Title: Pseudomonas putida ycaO (Cofactor of beta-methylthiolation of ribosomal protein S12)

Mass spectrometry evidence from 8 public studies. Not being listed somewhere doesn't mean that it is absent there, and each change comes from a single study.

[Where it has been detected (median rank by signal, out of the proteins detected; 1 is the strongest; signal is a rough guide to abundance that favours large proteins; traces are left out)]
• cultured cells | no. 960 of 2100 (8 studies, middle half 770 to 1000)

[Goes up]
• engineered Pseudomonas putida KT2440 strain grown in M9 minimal medium; p-coumarate added to D-alanine and L-malate vs D-alanine and L-malate alone: 1.8x (n=3)
• Pseudomonas putida KT2440 strain HGL0638 cultured in M9 glucose medium; isoprenol vs no isoprenol: 1.5x (n=3)

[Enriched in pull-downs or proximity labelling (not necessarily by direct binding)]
• Pseudomonas putida KT2440 cells labeled in situ and enriched on streptavidin; PQQ2 probe vs native PQQ: 2.1x (n=4)